== Trypanosoma cruzi C4B63_13g189 (Putative ubiquitin-like protein) ==

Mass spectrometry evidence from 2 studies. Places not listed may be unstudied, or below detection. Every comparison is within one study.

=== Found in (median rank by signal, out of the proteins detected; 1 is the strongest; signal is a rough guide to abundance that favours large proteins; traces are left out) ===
cultured cells	#550 of 3200 (1 study)
trypomastigotes	#760 of 2300 (1 study)
cultured cells (Trypanosoma cruzi with Rattus norvegicus)	#920 of 3100 (1 study)

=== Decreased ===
Trypanosoma cruzi Sylvio X10 metacyclic trypomastigotes purified from culture vs Trypanosoma cruzi Sylvio X10 epimastigotes from axenic culture | metacyclic trypomastigotes vs epimastigotes | 2.7x (n=4)
Trypanosoma cruzi Sylvio X10 amastigotes purified from infected H9-C2 cardiomyocyte cultures vs Trypanosoma cruzi Sylvio X10 epimastigotes from axenic culture | amastigotes vs epimastigotes | 1.7x (n=4)
Trypanosoma cruzi Sylvio X10 cell culture-derived trypomastigotes from infected H9-C2 cardiomyocyte cultures vs Trypanosoma cruzi Sylvio X10 epimastigotes from axenic culture | cell-derived trypomastigotes vs epimastigotes | 1.9x (n=4)